Title: Escherichia coli Lipoate-protein ligase A (lplA) [P32099]

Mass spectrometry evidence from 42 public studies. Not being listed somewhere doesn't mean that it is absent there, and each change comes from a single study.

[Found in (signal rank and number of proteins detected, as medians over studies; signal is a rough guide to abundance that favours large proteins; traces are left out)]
- cultured cells (Escherichia coli with Escherichia virus T7) [#920 of 2700 (1 study)]
- cultured cells (Escherichia coli with Piromyces finnis) [#700 of 1600 (1 study)]
- cultured cells [#1100 of 2100 (35 studies, middle half 820 to 1300)]
- cultured cells (Escherichia coli with Escherichia phage hildybeyeler) [#1500 of 2400 (1 study)]
- biofilm (Proteus mirabilis with Escherichia coli) [#3600 of 5300 (1 study)]
- biofilm (Proteus mirabilis with Escherichia coli with Enterococcus faecalis) [#3700 of 5700 (1 study)]

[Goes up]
- hfq deletion vs wild type [Escherichia coli K-12 MG1655 cells grown in Gutnick minimal medium and nitrogen-starved for 24 h]: 2.1x (n=3)
- evolved K4Me1 vs K4e parental strain [engineered formatotrophic Escherichia coli K4 strains]: 14x (n=3)
- evolved K4Me2 vs K4e parental strain [engineered formatotrophic Escherichia coli K4 strains]: 11x (n=3)
- stationary phase (22 h) vs exponential phase (3 h) [Escherichia coli BLR(DE3) cells grown in Luria Bertani broth]: 2.2x (n=5)

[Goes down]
- periplasmic hGH production (Hbp signal peptide) vs empty vector [Escherichia coli W3110 Δrha cells carrying a rhamnose-inducible expression vector, grown in LB]: quantified only in empty vector (n=3)
- periplasmic hGH production (OmpA signal peptide) vs empty vector [Escherichia coli W3110 Δrha cells carrying a rhamnose-inducible expression vector, grown in LB]: 3x (n=3)
- nitroxoline-resistant mutant M7 vs wild type [Escherichia coli ATCC 25922 grown to early stationary phase in Mueller-Hinton broth]: 1.7x (n=4)
- 5x rnpA49 amplification vs rnpA49 parent, both at 40 C [Escherichia coli K-12 MG1655 cultures]: 1.8x (n=2)